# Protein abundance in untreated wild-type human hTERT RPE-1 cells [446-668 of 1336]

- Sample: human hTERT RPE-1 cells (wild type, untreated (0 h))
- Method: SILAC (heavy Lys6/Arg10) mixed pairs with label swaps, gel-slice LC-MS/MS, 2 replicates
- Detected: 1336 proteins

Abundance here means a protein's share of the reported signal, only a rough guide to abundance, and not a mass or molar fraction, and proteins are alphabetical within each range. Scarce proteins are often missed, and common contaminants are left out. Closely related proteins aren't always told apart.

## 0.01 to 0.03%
- ACADVL
- ACO1
- ACOT7
- ACTBL2
- ACTR1A
- ADH5
- ADSL
- AKR1A1
- ALDH1A3
- ANP32A
- ANXA7
- APMAP
- APRT
- ARF3
- ARF4
- ARHGAP1
- ARPC2
- ASPH
- ATP1B3
- ATP5F1C
- ATP5PO
- ATP6V1A
- ATP6V1B2
- BCAP31
- BCCIP
- BSG
- BTF3
- BUB3
- CACYBP
- CAD
- CAPRIN1
- CARS1
- CDK1
- CNN3
- COPB2
- COPZ1
- COTL1
- CSNK2A1
- CSTB
- CTPS1
- DBNL
- DDX1
- DDX18
- DKC1
- DLD
- DNAJC8
- DNM1L
- EEF1B2
- EFHD2
- EHD2
- EIF2A
- EIF4A2
- EIF4A3
- EIF4H
- EIF5
- EIF6
- ELAVL1
- ESD
- ETF1
- ETFB
- FARSA
- FEN1
- FH
- FUBP1
- GCN1
- GLRX3
- GLS
- GOT1
- GTPBP4
- H1-5
- HADHB
- HARS1
- HAT1
- HNRNPA0
- HNRNPH1
- HPRT1
- HSD17B10
- HSD17B12
- HSPE1
- IARS1
- IMMT
- IPO4
- ITGA3
- KHDRBS1
- LARS1
- LMNB2
- LRRC47
- MCM3
- MCM4
- MCM5
- MCM6
- MRTO4
- MYDGF
- NAA15
- NACA
- NARS1
- NASP
- NME1
- NOLC1
- NOP2
- NUDT21
- PABPC4
- PALM2AKAP2
- PDLIM1
- PFN2
- PLOD1
- PLOD2
- POFUT1
- PPME1
- PPP2CB
- PRMT1
- PSMB6
- PSMC3
- PSMD1
- PSMD12
- PSMD13
- PSMD14
- PSMD6
- PUF60
- PYGL
- RAB14
- RAB1B
- RAB6A
- RAP1B
- RBM14
- RCC2
- RECQL
- RNH1
- RPL35
- RPL6
- RRM1
- SCRN1
- SF3A1
- SF3B1
- SF3B2
- SLC7A5
- SMC3
- SNRPE
- SNRPN
- SRPRB
- SSR4
- TMEM109
- TMX1
- TNPO1
- TRA2B
- TUBA1C
- UBE2N
- UBE2V1
- UCHL1
- UQCRC1
- UQCRC2
- USP5
- VPS29
- VPS35
- XPO1
- YWHAH

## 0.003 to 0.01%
- ACAT1
- ALCAM
- AP2B1
- ARPC1B
- ARPC3
- ATP5MG
- CAPN2
- CDC42
- COX4I1
- CPNE1
- CPNE3
- CRYZ
- CTSB
- CTSC
- CYB5B
- DDAH1
- DDX19A
- DDX47
- DEK
- DLST
- DRG1
- DUT
- DYNC1I2
- DYNLL1
- EIF2S2
- EIF4E
- EIF5B
- FABP5
- GFPT1
- GNL3
- IDH1
- KIF5B
- MAP2K1
- MKI67
- NUTF2
- OGDH
- PARP1
- PDCD11
- PDHB
- PDLIM5
- PFAS
- PSMB4
- RAB2A
- RALA
- RBBP7
- RCC1
- RPL36A
- RPL37A
- RPLP1
- RPS21
- RRP12
- RTCB
- S100A6
- SAE1
- SEC23IP
- SLC1A5
- SMU1
- SNRPA
- SNRPD1
- SNRPD2
- SOD1
- SPCS2
- SRRT
- TAF15
- TOP2A
- UMPS
- ZYX